== Homo sapiens NAA60 – N-alpha-acetyltransferase 60 ==

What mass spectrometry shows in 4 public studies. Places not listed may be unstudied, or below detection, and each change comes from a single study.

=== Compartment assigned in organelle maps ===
  golgi apparatus: HEK293 cells

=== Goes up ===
  day 7 of differentiation vs day 0 iPSCs — human Ff-I01 iPSCs differentiated into hepatocyte-like cells in 2D culture — 1.5x (n=3)
  day 9 of differentiation vs day 0 iPSCs — human Ff-I01 iPSCs differentiated into hepatocyte-like cells in 2D culture — 1.9x (n=3)
  day 11 of differentiation vs day 0 iPSCs — human Ff-I01 iPSCs differentiated into hepatocyte-like cells in 2D culture — 1.6x (n=3)
  day 13 of differentiation vs day 0 iPSCs — human Ff-I01 iPSCs differentiated into hepatocyte-like cells in 2D culture — 2.2x (n=3); this study has 2 more such comparisons
  10 µM TBBPA vs DMSO (8 days) — in vitro differentiated human SGBS adipocytes — 2.5x (n=4)
  10 µM TCBPA vs DMSO (8 days) — in vitro differentiated human SGBS adipocytes — 2.9x (n=4)

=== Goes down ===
  10 mM FAC with copper vs untreated — human Huh7 hepatoma cells — 2x (n=4)
  10 mM FAC with copper vs 10 mM FAC alone — human Huh7 hepatoma cells — 1.7x (n=4)